Adk (Adenosine kinase) in Mus musculus (entries 1 to 249 of 498)

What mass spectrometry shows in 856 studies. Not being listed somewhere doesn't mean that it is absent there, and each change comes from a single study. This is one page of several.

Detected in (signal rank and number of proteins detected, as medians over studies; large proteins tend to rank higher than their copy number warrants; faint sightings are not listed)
• liver  rank 140 of 4300 (99 studies, middle half 97 to 190)
• peritoneal mast cells  rank 150 of 4700 (1 study)
• granulosa cells  rank 140 of 3200 (1 study)
• mast cells  rank 230 of 6600 (1 study)
• pancreas  rank 200 of 4800 (4 studies, 110 to 330)
• type II pneumocytes  rank 130 of 1600 (1 study)
• skin fibroblasts  rank 240 of 5400 (1 study)
• GT1-7 cells  rank 200 of 3700 (1 study)
• cortical astrocytes  rank 280 of 6500 (1 study)
• peripheral nerve  rank 190 of 2900 (1 study)
• mini-oocytes  rank 300 of 6000 (1 study)
• cardiac outflow tract  rank 310 of 6200 (1 study)
• MII oocytes  rank 300 of 5200 (3 studies, 200 to 440)
• late 2-cell embryo  rank 330 of 5200 (2 studies, 260 to 400)
• late 1-cell embryo  rank 350 of 5200 (2 studies, 280 to 420)
• pancreatic epithelial cells  rank 360 of 5400 (1 study)
• hepatocytes  rank 320 of 3900 (5 studies, 170 to 1100)
• lymph node T cells  rank 430 of 7000 (1 study)
• nucleus pulposus  rank 350 of 4300 (1 study)
• peritoneal macrophages  rank 440 of 6800 (1 study)
• NCU10K cells  rank 330 of 3600 (1 study)
• preMegE bone marrow progenitors  rank 360 of 4200 (1 study)
• subcutaneous adipose tissue  rank 440 of 6200 (2 studies, 420 to 460)
• Paneth cells (Mus musculus with Salmonella enterica)  rank 380 of 4600 (1 study)
• ovary  rank 480 of 6900 (2 studies, 420 to 530)
• reprogrammed hepatocytes  rank 360 of 3800 (1 study)
• cecum  rank 380 of 4200 (1 study)
• primary hepatocytes  rank 410 of 4900 (2 studies, 310 to 510)
• visceral adipose tissue  rank 480 of 6300 (2 studies, 470 to 490)
• germinal vesicle oocytes  rank 380 of 3800 (2 studies, 300 to 460)
• Paneth cells  rank 430 of 4600 (1 study)
• full-grown oocytes  rank 360 of 3200 (2 studies, 310 to 400)
• muscle-tendon junction  rank 380 of 3400 (1 study)
• Th2 cells  rank 570 of 7200 (2 studies, 530 to 620)
• proximal colon  rank 520 of 5900 (1 study)
• paw skin  rank 570 of 6900 (2 studies, 520 to 620)
• preCFU-E bone marrow progenitors  rank 450 of 4400 (1 study)
• kidney glomerulus  rank 660 of 8800 (1 study)
• tenocytes  rank 560 of 6200 (1 study)
• large intestine  rank 620 of 7300 (1 study)
• lung  rank 520 of 5000 (22 studies, middle half 420 to 640)
• thoracic aorta  rank 660 of 7900 (1 study)
• abscess interface (Mus musculus with Staphylococcus aureus)  rank 350 of 2200 (1 study)
• lung fibroblasts  rank 630 of 7100 (1 study)
• spleen T cells  rank 440 of 3300 (1 study)
• CLU177 cells  rank 490 of 4100 (1 study)
• TtT/GF cells  rank 340 of 2000 (1 study)
• oocytes and preimplantation embryos  rank 390 of 2600 (1 study)
• dorsal root ganglion  rank 690 of 7900 (3 studies, 530 to 1200)
• lineage-negative bone marrow cells  rank 490 of 4000 (1 study)
• heart infarct border zone  rank 420 of 2900 (1 study)
• neocortex  rank 560 of 5100 (1 study)
• pancreatic islets  rank 590 of 5500 (7 studies, 390 to 860)
• 2-cell embryo  rank 340 of 1800 (2 studies, 260 to 430)
• 4-cell embryo  rank 330 of 1700 (4 studies, 240 to 440)
• blood basophils  rank 490 of 3700 (1 study)
• calvarial osteoblasts  rank 570 of 4800 (1 study)
• spinal cord stem cell cultures  rank 580 of 4900 (1 study)
• embryo  rank 610 of 5400 (2 studies, 530 to 690)
• mesangial cells  rank 500 of 3500 (1 study)
• pericytes  rank 600 of 5000 (1 study)
• 8-cell embryo  rank 380 of 1900 (4 studies, 230 to 500)
• heart  rank 510 of 3400 (37 studies, middle half 380 to 620)
• pancreatic cancer organoids  rank 620 of 5100 (1 study)
• spleen  rank 740 of 7000 (10 studies, middle half 590 to 920)
• thymus  rank 790 of 7800 (3 studies, 470 to 2200)
• colon  rank 520 of 3400 (11 studies, middle half 450 to 730)
• preosteoclasts  rank 670 of 5600 (1 study)
• MH22a cells  rank 710 of 6300 (1 study)
• CD4+ T cells  rank 710 of 6100 (9 studies, middle half 520 to 820)
• iKras PDAC cells  rank 650 of 5100 (1 study)
• MEF cells  rank 650 of 5100 (1 study)
• kidney  rank 640 of 4800 (28 studies, middle half 550 to 760)
• left ventricle  rank 630 of 4700 (6 studies, 380 to 880)
• intestine  rank 720 of 6000 (4 studies, 220 to 880)
• LLC cells  rank 690 of 5500 (1 study)
• sciatic nerve  rank 690 of 5500 (6 studies, 200 to 1400)
• spinal cord neural stem cells  rank 690 of 5400 (1 study)
• 1-cell embryo  rank 420 of 2000 (2 studies, 320 to 520)
• astrocytes  rank 780 of 6800 (2 studies, 370 to 1200)
• alveolar type 2 cells  rank 590 of 3700 (1 study)
• LM3 cells  rank 730 of 5800 (1 study)
• glomeruli  rank 950 of 9700 (1 study)
• spermatocytes  rank 810 of 7000 (1 study)
• soleus muscle  rank 570 of 3500 (8 studies, middle half 410 to 620)
• cardiac endothelial cells  rank 450 of 2100 (1 study)
• N9 microglia  rank 780 of 6300 (1 study)
• brain interstitial fluid  rank 220 of 510 (1 study)
• distal colon  rank 760 of 6000 (1 study)
• head  rank 740 of 5800 (1 study)
• kidney (Mus musculus with Mouse kidney parvovirus)  rank 450 of 2100 (1 study)
• extensor digitorum longus muscle  rank 580 of 3400 (2 studies, 380 to 780)
• olfactory bulb  rank 600 of 3600 (3 studies, 430 to 1100)
• heart left ventricle  rank 500 of 2500 (8 studies, middle half 410 to 670)
• epididymal white adipose tissue  rank 690 of 4800 (5 studies, 300 to 710)
• left atrium  rank 740 of 5300 (2 studies, 610 to 860)
• subcutaneous white adipose tissue  rank 790 of 6100 (3 studies, 720 to 960)
• adipose tissue  rank 820 of 6500 (1 study)
• oocytes  rank 460 of 2000 (8 studies, middle half 260 to 810)
• right ventricle  rank 710 of 4800 (4 studies, 450 to 880)
• kidney cortex  rank 420 of 1700 (2 studies, 360 to 490)
• mammary tumor cells  rank 540 of 2800 (2 studies, 400 to 680)
• glomerular endothelial cells  rank 660 of 4000 (1 study)
• right atrium  rank 770 of 5500 (2 studies, 680 to 860)
• bone marrow inflammatory monocytes  rank 850 of 6700 (1 study)
• colon (Mus musculus with Citrobacter rodentium)  rank 720 of 4700 (1 study)
• cortico-hippocampal neurons  rank 650 of 3800 (1 study)
• intestinal juice  rank 200 of 360 (1 study)
• flexor digitorum brevis muscle  rank 440 of 1700 (1 study)
• forebrain  rank 740 of 4700 (2 studies, 460 to 1000)
• jejunum  rank 800 of 5400 (3 studies, 600 to 1000)
• AML12 cells  rank 690 of 4100 (3 studies, 330 to 820)
• neuroblastoma tumor  rank 980 of 8200 (2 studies, 880 to 1100)
• morula  rank 540 of 2400 (4 studies, 500 to 560)
• lens  rank 610 of 3100 (2 studies, 580 to 640)
• diaphragm  rank 860 of 6100 (1 study)
• submandibular gland  rank 680 of 3900 (1 study)
• somites  rank 960 of 7500 (1 study)
• prefrontal cortex  rank 840 of 5600 (4 studies, 700 to 1400)
• IMG microglial cells  rank 990 of 7700 (2 studies, 860 to 1100)
• blood progenitor cells  rank 1000 of 8300 (1 study)
• tendon  rank 620 of 3000 (2 studies, 550 to 690)
• naive CD8+ T cells  rank 780 of 4700 (2 studies, 710 to 850)
• neural progenitor cells  rank 780 of 4600 (2 studies, 770 to 800)
• aorta  rank 610 of 2800 (6 studies, 380 to 1300)
• femur  rank 920 of 6200 (1 study)
• T cells  rank 920 of 6100 (3 studies, 730 to 1200)
• splenic CD4+ T cells  rank 480 of 1700 (1 study)
• testis  rank 880 of 5500 (8 studies, middle half 630 to 970)
• peritoneal exudate cells  rank 810 of 4700 (1 study)
• B16 cells  rank 890 of 5600 (1 study)
• forearm bone  rank 960 of 6400 (1 study)
• small intestine  rank 940 of 6000 (2 studies, 600 to 1300)
• BV-2 cells  rank 940 of 6000 (5 studies, 840 to 1200)
• retinal progenitor cells  rank 830 of 4700 (1 study)
• Hepa 1-6 cells  rank 950 of 6100 (2 studies, 180 to 1700)
• NIH-3T3 cells  rank 820 of 4600 (8 studies, middle half 650 to 910)
• lung adenocarcinoma cells  rank 910 of 5500 (1 study)
• stomach  rank 1100 of 7700 (3 studies, 860 to 1300)
• pelvis  rank 960 of 6100 (1 study)
• anterior presomitic mesoderm  rank 1100 of 7500 (1 study)
• corpus callosum  rank 880 of 5100 (2 studies, 810 to 950)
• small cell lung cancer cells  rank 930 of 5700 (1 study)
• rectus femoris muscle  rank 640 of 2700 (1 study)
• gonadal white adipose tissue  rank 400 of 1000 (1 study)
• spinal cord  rank 710 of 3300 (5 studies, 560 to 1400)
• naive CD4+ T cells  rank 740 of 3500 (4 studies, 520 to 840)
• skeletal muscle  rank 740 of 3500 (14 studies, middle half 570 to 990)
• gonadal adipose tissue  rank 1000 of 6400 (1 study)
• NSC-34 cells  rank 1000 of 6300 (1 study)
• intestinal epithelial cells  rank 1100 of 7300 (1 study)
• cardiomyocytes  rank 540 of 1800 (3 studies, 400 to 840)
• blastocyst  rank 840 of 4200 (5 studies, 590 to 1800)
• kidney abscess (Mus musculus with Staphylococcus aureus)  rank 590 of 2100 (1 study)
• pancreatic cancer cells  rank 1100 of 7100 (1 study)
• embryonic fibroblasts  rank 920 of 5000 (25 studies, middle half 710 to 1100)
• brown adipose tissue  rank 810 of 3800 (12 studies, middle half 610 to 950)
• cochlea  rank 470 of 1300 (1 study)
• reticulocytes  rank 590 of 2000 (1 study)
• ear dermis  rank 580 of 2000 (1 study)
• embryonic cerebral cortex  rank 1000 of 6200 (2 studies, 820 to 1200)
• cortex  rank 860 of 4200 (3 studies, 720 to 1000)
• ileum  rank 820 of 3800 (2 studies, 690 to 950)
• C2C12 cells  rank 1000 of 6100 (2 studies, 930 to 1100)
• thalamus  rank 950 of 5200 (2 studies, 780 to 1100)
• activated splenocytes  rank 950 of 5000 (1 study)
• marginal zone B cells  rank 940 of 4900 (1 study)
• splenic marginal zone B cells  rank 940 of 4900 (1 study)
• posterior presomitic mesoderm  rank 1200 of 7400 (1 study)
• muscle stem cells  rank 1000 of 5900 (2 studies, 590 to 1500)
• cerebral cortex  rank 920 of 4500 (15 studies, middle half 770 to 1000)
• Hoxb8 progenitor cells  rank 950 of 4800 (1 study)
• bone marrow pro/pre-B cells  rank 890 of 4200 (1 study)
• orthotopic ovarian tumor  rank 420 of 930 (1 study)
• hippocampal slice culture  rank 580 of 1800 (1 study)
• cornea  rank 460 of 1100 (1 study)
• fibroblasts  rank 1100 of 6400 (2 studies, 1000 to 1200)
• metaphase II oocytes  rank 560 of 1600 (1 study)
• muscle  rank 820 of 3500 (1 study)
• MPC3 cells  rank 710 of 2500 (1 study)
• Hoxb8-derived macrophages  rank 1000 of 5100 (2 studies, 920 to 1100)
• skin  rank 730 of 2600 (4 studies, 510 to 1200)
• cancer-associated fibroblasts  rank 1100 of 5500 (1 study)
• spinal cord macrophages  rank 1300 of 8400 (1 study)
• hepatoma cells  rank 1300 of 8600 (1 study)
• CT26 cells  rank 670 of 2100 (1 study)
• AML cells  rank 1100 of 5600 (1 study)
• liver sinusoidal endothelial cells  rank 1200 of 6500 (1 study)
• lung tumor  rank 1000 of 5000 (2 studies, 740 to 1300)
• hematopoietic stem cells  rank 1000 of 5100 (2 studies)
• splenic red pulp macrophages  rank 1200 of 6400 (1 study)
• small mesenteric artery  rank 490 of 1100 (1 study)
• lymph node fibroblastic reticular cells  rank 780 of 2800 (1 study)
• colon epithelial cells  rank 1000 of 4700 (5 studies, 650 to 1800)
• embryo head  rank 1300 of 7400 (1 study)
• colonic mucus  rank 590 of 1500 (1 study)
• small intestine epithelium  rank 1000 of 4200 (2 studies, 860 to 1100)
• prostate  rank 850 of 3100 (2 studies, 720 to 980)
• colon crypt stem cells  rank 620 of 1600 (1 study)
• aortic arch  rank 680 of 1900 (2 studies, 660 to 700)
• Ba/F3 cells  rank 1100 of 4900 (3 studies, 920 to 1200)
• hippocampus  rank 1000 of 4200 (41 studies, middle half 920 to 1300)
• brain  rank 1100 of 4700 (44 studies, middle half 840 to 1400)
• gastrocnemius muscle  rank 870 of 3100 (6 studies, 680 to 1200)
• middle cerebral artery  rank 520 of 1100 (1 study)
• round spermatids  rank 1200 of 6100 (2 studies, 1200 to 1300)
• gonadal white adipocytes  rank 1400 of 7600 (1 study)
• ventral tegmental area  rank 910 of 3200 (1 study)
• RAW264.7 cells (Mus musculus with Streptococcus suis)  rank 850 of 2800 (1 study)
• back skin dermis  rank 700 of 1900 (1 study)
• B cells  rank 1300 of 6800 (2 studies, 1000 to 1600)
• pluripotent stem cells  rank 1300 of 7000 (1 study)
• neural stem cells  rank 960 of 3600 (4 studies, 740 to 1100)
• trachea  rank 580 of 1300 (1 study)
• cerebellum  rank 970 of 3500 (12 studies, middle half 880 to 1000)
• hippocampal neurons  rank 1400 of 7300 (2 studies, 770 to 2000)
• hypothalamus  rank 1000 of 3900 (9 studies, middle half 970 to 1200)
• calvaria  rank 1100 of 4600 (1 study)
• lens fiber cells  rank 810 of 2300 (1 study)
• sublingual gland  rank 1100 of 3900 (1 study)
• RAW264.7 cells  rank 1200 of 4900 (5 studies, 780 to 1400)
• lung neutrophils  rank 1100 of 4000 (2 studies, 540 to 1600)
• immortalized bone marrow-derived macrophages  rank 1100 of 4400 (5 studies, 740 to 2000)
• immortalized macrophages  rank 1000 of 3400 (2 studies, 910 to 1100)
• activated B cells  rank 1500 of 7800 (2 studies, 1200 to 1900)
• CD8+ T cells  rank 1400 of 6500 (15 studies, middle half 950 to 1700)
• forepaw  rank 1000 of 3500 (1 study)
• hematopoietic progenitor cells  rank 1400 of 6600 (1 study)
• spleen B cells  rank 1400 of 5900 (2 studies, 1100 to 1600)
• bone marrow neutrophils  rank 1100 of 4000 (3 studies, 490 to 1600)
• striatum  rank 1200 of 4900 (10 studies, middle half 1000 to 1300)
• B16-F10 cells  rank 1500 of 7400 (1 study)
• Hoxb8-derived neutrophils  rank 1100 of 3900 (1 study)
• bone marrow  rank 1200 of 4400 (4 studies, 840 to 1300)
• bone marrow-derived macrophages  rank 1300 of 5100 (11 studies, middle half 1100 to 1800)
• natural killer cells  rank 1200 of 4600 (1 study)
• leukemia stem cells  rank 1400 of 6100 (2 studies, 410 to 2400)
• pre-B cells  rank 990 of 3000 (2 studies, 860 to 1100)
• neural retina  rank 1400 of 6200 (2 studies, 1000 to 1800)
• intestinal organoids  rank 1200 of 4600 (3 studies, 700 to 1300)
• blood plasma  rank 560 of 960 (5 studies, 500 to 900)
• cytotoxic T cells  rank 1500 of 6600 (5 studies, 1200 to 1800)
• E0771 cells  rank 1400 of 6000 (1 study)
• intestinal crypts  rank 1200 of 4100 (1 study)
• cortical cultures  rank 1200 of 4200 (1 study)
• CGR8 cells  rank 1400 of 6000 (1 study)
• blood myeloid cells  rank 1500 of 6000 (1 study)
• retina  rank 1000 of 3100 (15 studies, middle half 880 to 1200)
• urine  rank 840 of 2000 (1 study)